PA1164 (THIF-type NAD/FAD binding fold domain-containing protein), Pseudomonas aeruginosa

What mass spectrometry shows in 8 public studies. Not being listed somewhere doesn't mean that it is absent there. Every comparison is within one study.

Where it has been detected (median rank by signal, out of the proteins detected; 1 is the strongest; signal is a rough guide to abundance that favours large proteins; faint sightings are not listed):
- cultured cells (Pseudomonas aeruginosa with Pseudomonas phage phiKZ) — no. 1300 of 3000 (2 studies, 870 to 1800)
- cultured cells (Pseudomonas aeruginosa with Pseudomonas phage WCHPA-P1) — no. 1400 of 3400 (1 study)
- cultured cells — no. 2000 of 3500 (6 studies, 1400 to 2900)